# PNKP – Bifunctional polynucleotide phosphatase/kinase in Homo sapiens (entries 1 to 209 of 627)

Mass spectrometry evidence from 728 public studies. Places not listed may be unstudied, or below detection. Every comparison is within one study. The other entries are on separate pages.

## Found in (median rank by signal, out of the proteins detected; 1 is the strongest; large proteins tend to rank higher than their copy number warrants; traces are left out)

- embryoid bodies  no. 670 of 7200 (1 study)
- IMR-32 cells  no. 500 of 3200 (1 study)
- SaOS-2 cells  no. 980 of 7000 (1 study)
- THP-1 macrophages (Homo sapiens with Vaccinia virus)  no. 1300 of 7200 (1 study)
- bone marrow plasma cells  no. 1100 of 4900 (2 studies, 760 to 1500)
- hESC-derived organoids  no. 1400 of 7200 (1 study)
- LM2 cells  no. 1500 of 7400 (1 study)
- NCM460 cells  no. 660 of 1300 (1 study)
- medulloblastoma tumor  no. 1700 of 8300 (1 study)
- medulloblastoma  no. 1600 of 7700 (2 studies)
- T-ALL cells  no. 1600 of 7500 (1 study)
- prostate tumor orthograft (Homo sapiens with Mus musculus)  no. 1100 of 3000 (1 study)
- SK-MEL-28 cells  no. 2000 of 11000 (1 study)
- pancreatic stroma  no. 1400 of 5300 (1 study)
- 143B cells  no. 1400 of 4500 (1 study)
- JeKo-1 cells  no. 1500 of 5500 (1 study)
- TT cells  no. 1800 of 8100 (1 study)
- LGG275 astrocytoma cells  no. 1500 of 5300 (1 study)
- COR-L24 cells  no. 1900 of 8500 (1 study)
- A549-hACE2 cells (Homo sapiens with Severe acute respiratory syndrome coronavirus 2)  no. 1700 of 6700 (1 study)
- A549-hACE2 cells  no. 1700 of 6700 (1 study)
- MD55A3 cells  no. 1900 of 7700 (1 study)
- mobilized peripheral blood CD34+ cells  no. 2000 of 8300 (1 study)
- stem cell-derived cerebral organoids  no. 1600 of 5600 (1 study)
- foreskin fibroblasts  no. 1800 of 7200 (1 study)
- TEX cells  no. 1800 of 6800 (1 study)
- JHOC-5 cells  no. 1900 of 6900 (2 studies, 540 to 3200)
- AML blasts  no. 1700 of 5800 (2 studies, 1000 to 2500)
- RPMI-8226 cells  no. 1800 of 6200 (2 studies, 1600 to 2000)
- trophectoderm-like cells  no. 2200 of 8600 (1 study)
- OCI-Ly1 cells  no. 2100 of 7900 (1 study)
- Calu-3 cells (Homo sapiens with Severe acute respiratory syndrome coronavirus 2)  no. 2000 of 7400 (4 studies, 1900 to 2600)
- CD34+ hematopoietic stem/progenitor cells  no. 2000 of 7000 (1 study)
- leukemic stem/progenitor cells  no. 2100 of 7800 (1 study)
- prostate cancer organoids  no. 2000 of 7100 (1 study)
- melanoma  no. 2100 of 7300 (3 studies, 1300 to 3000)
- LP-1 cells  no. 2200 of 8100 (1 study)
- MFM223 and MDA-MB-231 cells  no. 2000 of 6900 (1 study)
- honeycomb cyst airway  no. 1500 of 3500 (1 study)
- iPS cells  no. 1500 of 3800 (4 studies, 1300 to 4000)
- telencephalic organoids  no. 1900 of 5900 (1 study)
- RC-K8 cells  no. 2200 of 7800 (1 study)
- 92-1 cells  no. 1400 of 2900 (1 study)
- MV4-11 cells  no. 2100 of 6700 (5 studies, 1300 to 2700)
- induced pluripotent stem cells  no. 2200 of 7500 (16 studies, middle half 1900 to 2700)
- HT-29 cells  no. 2100 of 7100 (6 studies, 1100 to 4600)
- small airway  no. 1300 of 2600 (1 study)
- H9 embryonic stem cells  no. 1700 of 4600 (1 study)
- skin tumor  no. 2100 of 6500 (1 study)
- A549 cells (Homo sapiens with Human adenovirus C serotype 5)  no. 1900 of 5600 (1 study)
- CHME3 cells  no. 1600 of 3800 (1 study)
- LS1034 cells  no. 2300 of 7900 (1 study)
- fibroblasts (Homo sapiens with human cytomegalovirus)  no. 2100 of 6600 (1 study)
- cancer cell lines  no. 2200 of 6900 (2 studies, 1400 to 3000)
- brainstem organoids  no. 1400 of 3000 (1 study)
- fibroblasts (Homo sapiens with Murine respirovirus)  no. 2300 of 7300 (1 study)
- Ewing sarcoma xenograft tumors (Homo sapiens with Mus musculus)  no. 2000 of 5600 (1 study)
- EBC-1 cells  no. 2200 of 7100 (1 study)
- embryonic stem cells  no. 2300 of 7100 (6 studies, 1400 to 3100)
- 1BR3-hTERT cells  no. 2300 of 7400 (1 study)
- renal proximal tubular epithelial cells  no. 2300 of 7500 (1 study)
- renal proximal tubular epithelial cells (Homo sapiens with BK polyomavirus)  no. 2300 of 7500 (1 study)
- KM12C cells  no. 2200 of 6800 (1 study)
- iPSC-derived cardiac cells  no. 2200 of 6800 (1 study)
- CD4+ T cells  no. 2400 of 7700 (2 studies, 2300 to 2500)
- PSN1 cells  no. 2600 of 8900 (1 study)
- PC-3 cells  no. 2200 of 6400 (9 studies, middle half 2000 to 2300)
- cervical squamous cell carcinoma cells  no. 2200 of 6300 (1 study)
- HFFF2 cells (Homo sapiens with Human betaherpesvirus 5)  no. 2300 of 6800 (1 study)
- Jurkat cells  no. 2200 of 6500 (14 studies, middle half 1700 to 3200)
- HPAC cells  no. 2200 of 6100 (1 study)
- Calu-3 cells  no. 2400 of 7400 (2 studies, 2200 to 2500)
- NCI-H1568 cells  no. 2400 of 7200 (1 study)
- lung  no. 2800 of 9800 (2 studies, 1900 to 3600)
- MM.1S cells  no. 2100 of 5600 (8 studies, middle half 1800 to 2500)
- induced neurons  no. 2500 of 7600 (3 studies, 1800 to 4300)
- peripheral blood leukemia cells  no. 2100 of 5600 (3 studies, 2100 to 2600)
- A2780 cells  no. 2200 of 6100 (4 studies, 1100 to 2800)
- TIG-3 cells  no. 2300 of 6700 (1 study)
- colon organoids  no. 2500 of 7500 (1 study)
- Flp-In T-REx 293 cells  no. 2600 of 8300 (1 study)
- granulosa cells  no. 2100 of 5200 (2 studies, 1600 to 2600)
- U251 cells  no. 2300 of 6600 (2 studies, 2000 to 2700)
- D283 Med cells  no. 2800 of 9600 (1 study)
- luminal progenitor cells  no. 2200 of 5800 (1 study)
- placenta barrier model  no. 2400 of 7000 (1 study)
- CHP-212 cells  no. 1300 of 1900 (1 study)
- MDA-MB-231 cells  no. 2200 of 5800 (18 studies, middle half 1900 to 2900)
- iPSC-derived neuronal cells  no. 2500 of 7600 (1 study)
- MOLT-4 cells  no. 2200 of 5600 (2 studies, 1500 to 2800)
- peripheral blood AML blasts  no. 2200 of 5500 (1 study)
- memory T cells  no. 2200 of 5500 (1 study)
- colorectal cancer organoids  no. 2300 of 6300 (2 studies, 1500 to 3100)
- Hs 578T cells  no. 2200 of 5600 (2 studies, 2100 to 2300)
- urothelial tumoroids  no. 1800 of 3800 (1 study)
- giant cell tumor of bone cells  no. 2500 of 7000 (1 study)
- Huh7 cells (Homo sapiens with MERS coronavirus)  no. 2400 of 6900 (1 study)
- Ishikawa cells  no. 2200 of 5400 (2 studies, 1600 to 2700)
- Caco-2 cells (Homo sapiens with Severe acute respiratory syndrome coronavirus 2)  no. 2100 of 5100 (4 studies, 1300 to 2800)
- HT-1080 cells  no. 2700 of 8200 (3 studies, 2200 to 3300)
- HFFF-TERT fibroblasts  no. 2400 of 6900 (2 studies, 2300 to 2600)
- HFFF-TERT fibroblasts (Homo sapiens with human cytomegalovirus)  no. 2200 of 5800 (1 study)
- LS180 cells  no. 3100 of 11000 (1 study)
- IMR-90 cells  no. 2600 of 7500 (1 study)
- OMM2.3 cells  no. 1700 of 3300 (1 study)
- MCF-7 cells  no. 2400 of 6400 (19 studies, middle half 2000 to 3000)
- SW480 cells  no. 2500 of 6900 (7 studies, 1600 to 3400)
- UPMM3 cells  no. 1700 of 3200 (1 study)
- SET-2 cells  no. 2300 of 5900 (1 study)
- testis  no. 2300 of 5700 (1 study)
- BJ-5ta cells  no. 2400 of 6400 (1 study)
- SNU-387 cells  no. 2400 of 6300 (2 studies, 1600 to 3200)
- SK-BR-3 cells  no. 2200 of 5600 (3 studies, 1000 to 3100)
- LX-2 cells  no. 2600 of 7300 (2 studies, 1600 to 3500)
- pancreas  no. 2400 of 6300 (2 studies, 2200 to 2500)
- MDA-MB-468 cells  no. 2200 of 5600 (5 studies, 1800 to 3600)
- HEK293 Flp-In cells  no. 2800 of 8400 (1 study)
- exocrine pancreas  no. 2300 of 5800 (2 studies, 1800 to 2800)
- BT-474 cells  no. 2300 of 5800 (4 studies, 1600 to 3800)
- neural progenitor cells  no. 2400 of 6500 (4 studies, 330 to 3200)
- AGS cells  no. 2200 of 5300 (3 studies, 1400 to 2300)
- Merkel cell carcinoma xenograft tumor (Homo sapiens with Mus musculus)  no. 3100 of 11000 (1 study)
- acute myeloid leukemia cells  no. 2000 of 4300 (1 study)
- iPSC-derived neural cells  no. 2800 of 8300 (1 study)
- mammary xenograft tumor (Homo sapiens with Mus musculus)  no. 2700 of 8100 (1 study)
- ARPE-19 cells  no. 2500 of 6600 (2 studies, 2400 to 2500)
- Hep3B2.1-7 cells  no. 2500 of 6600 (1 study)
- HFFF-TERT fibroblasts (Homo sapiens with Vaccinia virus)  no. 2600 of 6900 (2 studies, 2500 to 2600)
- KM12 cells  no. 2300 of 5500 (2 studies, 1500 to 3100)
- LPS141 cells  no. 2500 of 6600 (1 study)
- ovarian clear cell carcinoma cells  no. 2400 of 6100 (1 study)
- iPSC-derived neurons  no. 2700 of 7500 (4 studies, 1500 to 4000)
- UMRC-2 cells  no. 1500 of 2400 (1 study)
- SH-SY5Y cells  no. 2700 of 7500 (12 studies, middle half 2300 to 3100)
- T2 cells  no. 2100 of 4700 (1 study)
- pancreatic duct-like organoids  no. 2200 of 5200 (2 studies, 2000 to 2500)
- A549 cells (Homo sapiens with Simian adenovirus Y25 with Severe acute respiratory syndrome coronavirus 2)  no. 2500 of 6400 (1 study)
- CD4+CCR6+ T cells  no. 2200 of 5000 (1 study)
- WM239A cells  no. 2600 of 7200 (1 study)
- CD8+ CAR-T cells  no. 2500 of 6400 (1 study)
- enteroids  no. 2500 of 6300 (1 study)
- BT-549 cells  no. 2600 of 7000 (3 studies, 2600 to 4400)
- breast tumor  no. 2200 of 4900 (3 studies, 2000 to 2300)
- WaGa cells (Homo sapiens with Merkel cell polyomavirus)  no. 2000 of 4200 (1 study)
- OPM-2 cells  no. 2800 of 8100 (1 study)
- iPSC-derived podocytes  no. 1800 of 3400 (1 study)
- PeTa cells  no. 1900 of 3700 (1 study)
- MKL-1 cells (Homo sapiens with Merkel cell polyomavirus)  no. 2000 of 3900 (1 study)
- PNT1A cells  no. 2300 of 5300 (1 study)
- neurons  no. 2400 of 5800 (1 study)
- fibroblasts (Homo sapiens with Human betaherpesvirus 5)  no. 2600 of 6900 (1 study)
- prostate cancer cells  no. 2900 of 8400 (2 studies, 2800 to 3000)
- cultured cancer cells  no. 2900 of 8300 (1 study)
- HMy2.C1R cells  no. 2800 of 7700 (1 study)
- naive T cells  no. 2400 of 5400 (1 study)
- blood neutrophils  no. 2100 of 4300 (5 studies, 2100 to 2400)
- tumor  no. 2500 of 6200 (1 study)
- kidney tubules  no. 2300 of 5000 (1 study)
- HK-2 cells (Homo sapiens with Severe acute respiratory syndrome coronavirus 2)  no. 2100 of 4300 (1 study)
- UPMM2 cells  no. 1800 of 3000 (1 study)
- peripheral blood mononuclear cells  no. 2500 of 6100 (4 studies, 1100 to 3100)
- bone marrow stromal stem cells  no. 2000 of 3700 (1 study)
- skin-derived mast cells  no. 2100 of 4100 (1 study)
- U-87 MG cells  no. 2800 of 7400 (3 studies, 1800 to 3000)
- valve interstitial cells  no. 2800 of 7600 (1 study)
- HL-60 cells  no. 2500 of 5700 (3 studies, 980 to 3200)
- ventricular zone  no. 1700 of 2600 (1 study)
- A375R cells  no. 2500 of 5600 (1 study)
- double-positive cells  no. 2500 of 5800 (1 study)
- NCI-H929 cells  no. 3000 of 8500 (1 study)
- HFFF-TERT fibroblasts (Homo sapiens with Human betaherpesvirus 5)  no. 2700 of 7000 (2 studies, 2000 to 3400)
- lentoid bodies  no. 3100 of 8700 (1 study)
- ovarian tumor  no. 3000 of 8100 (2 studies, 2400 to 3500)
- stem cell-derived cardiomyocyte aggregates  no. 2100 of 4000 (1 study)
- low-grade serous ovarian carcinoma cell lines  no. 2400 of 5500 (1 study)
- iPSC-derived cardioids  no. 2200 of 4600 (1 study)
- U2OS cells  no. 2700 of 6700 (11 studies, middle half 1900 to 2900)
- gingival fibroblasts (Homo sapiens with Human alphaherpesvirus 1)  no. 2400 of 5200 (1 study)
- U937 cells  no. 2700 of 6400 (3 studies, 2000 to 2800)
- KURAMOCHI cells  no. 2400 of 5100 (1 study)
- lymphoma cell lines  no. 3200 of 9100 (1 study)
- mesangial cells  no. 2700 of 6800 (1 study)
- SK-N-SH cells (Homo sapiens with Severe acute respiratory syndrome coronavirus 2)  no. 2300 of 4600 (1 study)
- HaCaT cells (Homo sapiens with Human alphaherpesvirus 1)  no. 2500 of 5800 (1 study)
- colorectal adenoma  no. 2400 of 5200 (2 studies, 2300 to 2500)
- diffuse intrinsic pontine glioma cells  no. 1700 of 2600 (1 study)
- LNCaP AI cells  no. 2700 of 6700 (1 study)
- MEG-01 cells  no. 2900 of 7300 (2 studies, 2200 to 3500)
- urothelial cells (Homo sapiens with BK polyomavirus)  no. 2900 of 7500 (1 study)
- SU.86.86 cells  no. 3000 of 7900 (1 study)
- SK-MEL-147 cells  no. 3000 of 8000 (1 study)
- A-498 cells  no. 2900 of 7400 (1 study)
- stem cell-derived islets  no. 2300 of 4700 (1 study)
- endothelial colony forming cells  no. 3100 of 8300 (1 study)
- osteoblasts  no. 2900 of 7100 (1 study)
- urothelial cells  no. 3000 of 7500 (1 study)
- chronic lymphocytic leukemia cells  no. 2100 of 3800 (3 studies, 1600 to 2300)
- 1321N1 cells  no. 3600 of 11000 (1 study)
- monocytes (Homo sapiens with Zika virus)  no. 1800 of 2800 (1 study)
- DKFZ-BT40 cells  no. 2600 of 5600 (1 study)
- QBI-293 cells  no. 2900 of 7000 (1 study)
- SK-MEL-2 cells  no. 2800 of 6600 (1 study)
- KM12SM cells  no. 2800 of 6700 (1 study)
- A549 cells  no. 2900 of 6900 (21 studies, middle half 2600 to 3600)
- HEL92.1.7 cells  no. 2700 of 5800 (1 study)
- SUM159PT cells  no. 2800 of 6400 (3 studies, 2100 to 2900)
- imBMEP-A cells  no. 2100 of 3500 (1 study)
- peripheral blood leukocytes  no. 2200 of 4100 (1 study)
- RKO cells  no. 2900 of 7000 (5 studies, 2000 to 3200)